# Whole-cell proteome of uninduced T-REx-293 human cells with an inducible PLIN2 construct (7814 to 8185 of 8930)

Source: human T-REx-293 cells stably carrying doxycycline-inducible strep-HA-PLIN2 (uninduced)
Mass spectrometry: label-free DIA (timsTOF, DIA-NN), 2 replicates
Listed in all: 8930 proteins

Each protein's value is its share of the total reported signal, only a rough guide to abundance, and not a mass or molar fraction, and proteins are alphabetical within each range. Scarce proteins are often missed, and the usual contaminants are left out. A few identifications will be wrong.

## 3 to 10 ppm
ABCD1 ATP-binding cassette sub-family D member 1
ABTB3 Ankyrin repeat- and BTB/POZ domain-containing protein 3
ACAD10 Acyl-CoA dehydrogenase family member 10
ACSM3 Acyl-coenzyme A synthetase ACSM3, mitochondrial
ACTR3B Actin-related protein 3B
AGO3 Protein argonaute-3
AHI1 Jouberin
ALMS1 Centrosome-associated protein ALMS1
AMER1 APC membrane recruitment protein 1
ANGEL1 Protein angel homolog 1
ANKRD13C Ankyrin repeat domain-containing protein 13C
ANKRD44 Serine/threonine-protein phosphatase 6 regulatory ankyrin repeat subunit B
ANTKMT Adenine nucleotide translocase lysine N-methyltransferase
AP3B2 AP-3 complex subunit beta-2
AP5Z1 AP-5 complex subunit zeta-1
APOBEC3G DNA dC->dU-editing enzyme APOBEC-3G
ARHGAP32 Rho GTPase-activating protein 32
ARHGAP44 Rho GTPase-activating protein 44
ARHGEF39 Rho guanine nucleotide exchange factor 39
ARID5B AT-rich interactive domain-containing protein 5B
ARSK Arylsulfatase K
ASIC1 Acid-sensing ion channel 1
ATG4A Cysteine protease ATG4A
ATP1B2 Sodium/potassium-transporting ATPase subunit beta-2
ATXN1 Ataxin-1
ATXN7L2 Ataxin-7-like protein 2
ATXN7L3B Ataxin-7-like protein 3B
AUTS2 Autism susceptibility gene 2 protein
B4GALT3 Beta-1,4-galactosyltransferase 3
BACH1 Transcription regulator protein BACH1
BCDIN3D RNA 5'-monophosphate methyltransferase
BCL11B B-cell lymphoma/leukemia 11B
BCL2L11 Bcl-2-like protein 11
BCL7B B-cell CLL/lymphoma 7 protein family member B
BCL9L B-cell CLL/lymphoma 9-like protein
BRF2 Transcription factor IIIB 50 kDa subunit
BTG1 Protein BTG1
C12orf57 Protein C10
C2CD2L Phospholipid transfer protein C2CD2L
C6orf132 Uncharacterized protein C6orf132
CABLES2 CDK5 and ABL1 enzyme substrate 2
CBFA2T2 Protein CBFA2T2
CCDC102A Coiled-coil domain-containing protein 102A
CCDC71 Coiled-coil domain-containing protein 71
CCDC85B Coiled-coil domain-containing protein 85B
CCN1 CCN family member 1
CCNG1 Cyclin-G1
CDC14A Dual specificity protein phosphatase CDC14A
CDC42EP3 Cdc42 effector protein 3
CDCA7 Cell division cycle-associated protein 7
CDH7 Cadherin-7
CDIN1 CDAN1-interacting nuclease 1
CDK11A Cyclin-dependent kinase 11A
CELSR1 Cadherin EGF LAG seven-pass G-type receptor 1
CELSR2 Cadherin EGF LAG seven-pass G-type receptor 2
CENATAC Centrosomal AT-AC splicing factor
CEP162 Centrosomal protein of 162 kDa
CEP164 Centrosomal protein of 164 kDa
CEP85L Centrosomal protein of 85 kDa-like
CERK Ceramide kinase
CGNL1 Cingulin-like protein 1
CHTF8 Chromosome transmission fidelity protein 8 homolog
CILK1 Serine/threonine-protein kinase ICK
CLCN5 H(+)/Cl(-) exchange transporter 5
CLCN6 H(+)/Cl(-) exchange transporter 6
CNBP CCHC-type zinc finger nucleic acid binding protein
COL5A1 Collagen alpha-1(V) chain
COMMD6 COMM domain-containing protein 6
COQ10B Coenzyme Q-binding protein COQ10 homolog B, mitochondrial
CORO2A Coronin-2A
CORO2B Coronin-2B
CPE Carboxypeptidase E
CPTP Ceramide-1-phosphate transfer protein
CRACR2A EF-hand calcium-binding domain-containing protein 4B
CSPG4 Chondroitin sulfate proteoglycan 4
CTBS Di-N-acetylchitobiase
CTTNBP2 Cortactin-binding protein 2
CYP2U1 Cytochrome P450 2U1
DDX60 Probable ATP-dependent RNA helicase DDX60
DEF8 Differentially expressed in FDCP 8 homolog
DENND2B DENN domain-containing protein 2B
DENND5B DENN domain-containing protein 5B
DHRS2 Dehydrogenase/reductase SDR family member 2, mitochondrial
DHRSX Polyprenol dehydrogenase
DIP2A Disco-interacting protein 2 homolog A
DMTN Dematin
DNASE1L1 Deoxyribonuclease-1-like 1
DPF1 Zinc finger protein neuro-d4
EEF1AKMT4 EEF1A lysine methyltransferase 4
EFCAB7 EF-hand calcium-binding domain-containing protein 7
ELMO1 Engulfment and cell motility protein 1
ENOX2 Ecto-NOX disulfide-thiol exchanger 2
EPB41L4B Band 4.1-like protein 4B
EPHA3 Ephrin type-A receptor 3
ETFRF1 Electron transfer flavoprotein regulatory factor 1
EVI5L EVI5-like protein
EXPH5 Exophilin-5
FAM185A Protein FAM185A
FAM193B Protein FAM193B
FANCB Fanconi anemia group B protein
FBH1 F-box DNA helicase 1
FBLIM1 Filamin-binding LIM protein 1
FBXL3 F-box/LRR-repeat protein 3
FBXL4 F-box/LRR-repeat protein 4
FER Tyrosine-protein kinase Fer
FERMT1 Fermitin family homolog 1
FGD6 FYVE, RhoGEF and PH domain-containing protein 6
FHIP2B FHF complex subunit HOOK-interacting protein 2B
FKTN Ribitol-5-phosphate transferase FKTN
FOXA1 Hepatocyte nuclear factor 3-alpha
FPGT Fucose-1-phosphate guanylyltransferase
FRMD6 FERM domain-containing protein 6
FRS2 Fibroblast growth factor receptor substrate 2
FURIN Furin
GBP1 Guanylate-binding protein 1
GINM1 Glycoprotein integral membrane protein 1
GPATCH2L G patch domain-containing protein 2-like
GPRIN3 G protein-regulated inducer of neurite outgrowth 3
GPS2 G protein pathway suppressor 2
GSDME Gasdermin-E
GUCD1 Protein GUCD1
HAPSTR1 HUWE1-associated protein modifying stress responses 1
HECW2 E3 ubiquitin-protein ligase HECW2
HELZ2 3'-5' exoribonuclease HELZ2
HERPUD2 Homocysteine-responsive endoplasmic reticulum-resident ubiquitin-like domain member 2 protein
HIGD2A HIG1 domain family member 2A, mitochondrial
HOXA11 Homeobox protein Hox-A11
HOXC10 Homeobox protein Hox-C10
HPS5 BLOC-2 complex member HPS5
HYI Putative hydroxypyruvate isomerase
ICOSLG ICOS ligand
IER3IP1 Immediate early response 3-interacting protein 1
IFT70B Intraflagellar transport protein 70B
IL10RB Interleukin-10 receptor subunit beta
IL6ST Interleukin-6 receptor subunit beta
ILRUN Protein ILRUN
IMMP2L Mitochondrial inner membrane protease subunit 2
INIP SOSS complex subunit C
INO80B INO80 complex subunit B
IPPK Inositol-pentakisphosphate 2-kinase
JOSD1 Josephin-1
KCNAB2 Voltage-gated potassium channel subunit beta-2
KCTD2 BTB/POZ domain-containing protein KCTD2
KHNYN Protein KHNYN
KIF16B Kinesin-like protein KIF16B
KLF16 Krueppel-like factor 16
KLF3 Krueppel-like factor 3
KLHDC10 Kelch domain-containing protein 10
KLHL13 Kelch-like protein 13
KLHL20 Kelch-like protein 20
KPTN KICSTOR complex protein kaptin
KRIT1 Krev interaction trapped protein 1
LAMA1 Laminin subunit alpha-1
LIPT1 Lipoyl amidotransferase LIPT1, mitochondrial
LMO4 LIM domain transcription factor LMO4
LRP4 Low-density lipoprotein receptor-related protein 4
LRR1 Leucine-rich repeat protein 1
LRRC28 Leucine-rich repeat-containing protein 28
LRRC45 Leucine-rich repeat-containing protein 45
LTBP1 Latent-transforming growth factor beta-binding protein 1
LYSMD3 LysM and putative peptidoglycan-binding domain-containing protein 3
MAP2 Microtubule-associated protein 2
MAP3K5 Mitogen-activated protein kinase kinase kinase 5
MAPDA N6-Methyl-AMP deaminase
MCEE Methylmalonyl-CoA epimerase, mitochondrial
MCM9 DNA helicase MCM9
MDM2 E3 ubiquitin-protein ligase Mdm2
MEX3C RNA-binding E3 ubiquitin-protein ligase MEX3C
MGAT5 Alpha-1,6-mannosylglycoprotein 6-beta-N-acetylglucosaminyltransferase A
MICOS10 MICOS complex subunit MIC10
MIGA2 Mitoguardin 2
MINDY2 Ubiquitin carboxyl-terminal hydrolase MINDY-2
MKS1 Tectonic-like complex member MKS1
MMP15 Matrix metalloproteinase-15
MNT Max-binding protein MNT
MON1A Vacuolar fusion protein MON1 homolog A
MORC4 MORC family CW-type zinc finger protein 4
MPLKIP M-phase-specific PLK1-interacting protein
MSANTD4 Myb/SANT-like DNA-binding domain-containing protein 4
MSX2 Homeobox protein MSX-2
MTERF2 Transcription termination factor 2, mitochondrial
MUTYH Adenine DNA glycosylase
MVB12B Multivesicular body subunit 12B
NACC2 Nucleus accumbens-associated protein 2
NAIF1 Nuclear apoptosis-inducing factor 1
NEK2 Serine/threonine-protein kinase Nek2
NELL2 Protein kinase C-binding protein NELL2
NFATC4 Nuclear factor of activated T-cells, cytoplasmic 4
NFKBIB NF-kappa-B inhibitor beta
NID2 Nidogen-2
NQO1 NAD(P)H dehydrogenase [quinone] 1
NR1H2 Oxysterols receptor LXR-beta
NR4A3 Nuclear receptor subfamily 4 group A member 3
NUDT6 Nucleoside diphosphate-linked moiety X motif 6
ODF2L Protein BCAP
OGG1 N-glycosylase/DNA lyase
OSCP1 Protein OSCP1
OSER1 Oxidative stress-responsive serine-rich protein 1
OSMR Oncostatin-M-specific receptor subunit beta
P2RX4 P2X purinoceptor 4
PACS2 Phosphofurin acidic cluster sorting protein 2
PANX1 Pannexin-1
PARVB Beta-parvin
PBLD Phenazine biosynthesis-like domain-containing protein
PCDH12 Protocadherin-12
PCDHGC3 Protocadherin gamma-C3
PCGF2 Polycomb group RING finger protein 2
PCGF3 Polycomb group RING finger protein 3
PDE10A cAMP and cAMP-inhibited cGMP 3',5'-cyclic phosphodiesterase 10A
PDE8A High affinity cAMP-specific and IBMX-insensitive 3',5'-cyclic phosphodiesterase 8A
PHC1 Polyhomeotic-like protein 1
PIK3AP1 Phosphoinositide 3-kinase adapter protein 1
PIK3CB Phosphatidylinositol 4,5-bisphosphate 3-kinase catalytic subunit beta isoform
PIK3R3 Phosphatidylinositol 3-kinase regulatory subunit gamma
PLD2 Phospholipase D2
PLEKHG1 Pleckstrin homology domain-containing family G member 1
PLEKHM3 Pleckstrin homology domain-containing family M member 3
PLPP1 Phospholipid phosphatase 1
POLK DNA polymerase kappa
POSTN Periostin
PPM1D Protein phosphatase 1D
PPP1R15B Protein phosphatase 1 regulatory subunit 15B
PPP1R18 Phostensin
PROS1 Vitamin K-dependent protein S
PRR14 Proline-rich protein 14
PRR36 Proline-rich protein 36
PTPRJ Receptor-type tyrosine-protein phosphatase eta
PTPRM Receptor-type tyrosine-protein phosphatase mu
PTRH1 Peptidyl-tRNA hydrolase
PTTG1IP Pituitary tumor-transforming gene 1 protein-interacting protein
PXMP4 Peroxisomal membrane protein 4
RAB11FIP4 Rab11 family-interacting protein 4
RAB27B Ras-related protein Rab-27B
RABAC1 Prenylated Rab acceptor protein 1
RAD51B DNA repair protein RAD51 homolog 2
RAD51D DNA repair protein RAD51 homolog 4
RANGRF Ran guanine nucleotide release factor
RASA2 Ras GTPase-activating protein 2
RASSF2 Ras association domain-containing protein 2
RBCK1 RanBP-type and C3HC4-type zinc finger-containing protein 1
RBL2 Retinoblastoma-like protein 2
RBM18 Probable RNA-binding protein 18
RBPMS2 RNA-binding protein with multiple splicing 2
RELL1 RELT-like protein 1
RELN Reelin
REST RE1-silencing transcription factor
RFXANK DNA-binding protein RFXANK
RIC1 Guanine nucleotide exchange factor subunit RIC1
RILPL2 RILP-like protein 2
RINL Ras and Rab interactor-like protein
RMDN2 Regulator of microtubule dynamics protein 2
RNF146 E3 ubiquitin-protein ligase RNF146
RNF4 E3 ubiquitin-protein ligase RNF4
RNF8 E3 ubiquitin-protein ligase RNF8
ROR1 Inactive tyrosine-protein kinase transmembrane receptor ROR1
RPP21 Ribonuclease P protein subunit p21
RTL6 Retrotransposon Gag-like protein 6
RTN4RL2 Reticulon-4 receptor-like 2
SAMD9 Sterile alpha motif domain-containing protein 9
SASH1 SAM and SH3 domain-containing protein 1
SCAND1 SCAN domain-containing protein 1
SCARA3 Scavenger receptor class A member 3
SCLT1 Sodium channel and clathrin linker 1
SCOC Short coiled-coil protein
SCYL3 Protein-associating with the carboxyl-terminal domain of ezrin
SECISBP2L Selenocysteine insertion sequence-binding protein 2-like
SEMA4B Semaphorin-4B
SERPINB8 Serpin B8
SETD5 Histone-lysine N-methyltransferase SETD5
SH3BGR SH3 domain-binding glutamic acid-rich protein
SHQ1 Protein SHQ1 homolog
SIX5 Homeobox protein SIX5
SKAP2 Src kinase-associated phosphoprotein 2
SLC25A26 Mitochondrial S-adenosylmethionine carrier protein
SLC26A6 Solute carrier family 26 member 6
SLC2A6 Solute carrier family 2, facilitated glucose transporter member 6
SLC35C1 GDP-fucose transporter 1
SLC39A11 Zinc transporter ZIP11
SLC39A7 Zinc transporter SLC39A7
SLC43A1 Large neutral amino acids transporter small subunit 3
SLC49A4 Solute carrier family 49 member 4
SLCO4C1 Solute carrier organic anion transporter family member 4C1
SLF1 SMC5-SMC6 complex localization factor protein 1
SLFN5 Schlafen family member 5
SMARCD3 SWI/SNF-related matrix-associated actin-dependent regulator of chromatin subfamily D member 3
SMPD1 Sphingomyelin phosphodiesterase
SMPD2 Sphingomyelin phosphodiesterase 2
SMTN Smoothelin
SNAP25 Synaptosomal-associated protein 25
SOCS6 Suppressor of cytokine signaling 6
SORBS2 Sorbin and SH3 domain-containing protein 2
SOWAHA Ankyrin repeat domain-containing protein SOWAHA
SPATA2 Spermatogenesis-associated protein 2
SPG11 Spatacsin
SPIN4 Spindlin-4
SPON1 Spondin-1
SPRY2 Protein sprouty homolog 2
SS18L1 Calcium-responsive transactivator
SSBP2 Single-stranded DNA-binding protein 2
SSBP4 Single-stranded DNA-binding protein 4
STK17B Serine/threonine-protein kinase 17B
STN1 CST complex subunit STN1
STRIP2 Striatin-interacting protein 2
SUCO SUN domain-containing ossification factor
SYDE2 Rho GTPase-activating protein SYDE2
TADA2A Transcriptional adapter 2-alpha
TAFAZZIN Tafazzin
TANGO2 Transport and Golgi organization protein 2 homolog
TBC1D12 TBC1 domain family member 12
TBX1 T-box transcription factor TBX1
TEC Tyrosine-protein kinase Tec
TLCD1 TLC domain-containing protein 1
TLCD3A TLC domain-containing protein 3A
TMCC3 Transmembrane and coiled-coil domain protein 3
TMEM181 Transmembrane protein 181
TMEM183A Transmembrane protein 183A
TMEM208 Transmembrane protein 208
TMEM260 Protein O-mannosyl-transferase TMEM260
TNK2 Activated CDC42 kinase 1
TOB2 Protein Tob2
TRAM2 Translocating chain-associated membrane protein 2
TRAPPC6A Trafficking protein particle complex subunit 6A
TRIAP1 TP53-regulated inhibitor of apoptosis 1
TRIM36 E3 ubiquitin-protein ligase TRIM36
TRIM47 E3 ubiquitin-protein ligase TRIM47
TRMT2B tRNA (uracil-5-)-methyltransferase homolog B
TRPM4 Transient receptor potential cation channel subfamily M member 4
TSC22D3 TSC22 domain family protein 3
TSPAN9 Tetraspanin-9
TTC31 Tetratricopeptide repeat protein 31
TTC32 Tetratricopeptide repeat protein 32
TULP3 Tubby-related protein 3
TXNDC11 Thioredoxin domain-containing protein 11
TYRO3 Tyrosine-protein kinase receptor TYRO3
UBE2F NEDD8-conjugating enzyme UBE2F
UBN1 Ubinuclein-1
UBTD2 Ubiquitin domain-containing protein 2
UPF3A Regulator of nonsense transcripts 3A
USP25 Ubiquitin carboxyl-terminal hydrolase 25
USP31 Ubiquitin carboxyl-terminal hydrolase 31
USP37 Ubiquitin carboxyl-terminal hydrolase 37
VPS13B Intermembrane lipid transfer protein VPS13B
VPS54 Vacuolar protein sorting-associated protein 54
WASHC1/WASH3P/WASH2P WASH complex subunit 1
WNK3 Serine/threonine-protein kinase WNK3
WWC2 Protein WWC2
WWTR1 WW domain-containing transcription regulator protein 1
YDJC Carbohydrate deacetylase
ZBED4 Zinc finger BED domain-containing protein 4
ZBTB1 Zinc finger and BTB domain-containing protein 1
ZBTB14 Zinc finger and BTB domain-containing protein 14
ZBTB43 Zinc finger and BTB domain-containing protein 43
ZCCHC14 Zinc finger CCHC domain-containing protein 14
ZDHHC3 Palmitoyltransferase ZDHHC3
ZDHHC9 Palmitoyltransferase ZDHHC9
ZFAND1 AN1-type zinc finger protein 1
ZFHX3 Zinc finger homeobox protein 3
ZNF121 Zinc finger protein 121
ZNF142 Zinc finger protein 142
ZNF302 Zinc finger protein 302
ZNF331 Zinc finger protein 331
ZNF335 Zinc finger protein 335
ZNF337 Zinc finger protein 337
ZNF618 Zinc finger protein 618
ZNF652 Zinc finger protein 652
ZNF773 Zinc finger protein 773
ZNF780B Zinc finger protein 780B
ZNF865 Zinc finger protein 865
ZNF875 Zinc finger protein 875
ZRSR2 U2 small nuclear ribonucleoprotein auxiliary factor 35 kDa subunit-related protein 2
ZSCAN29 Zinc finger and SCAN domain-containing protein 29
ZYG11A Protein zyg-11 homolog A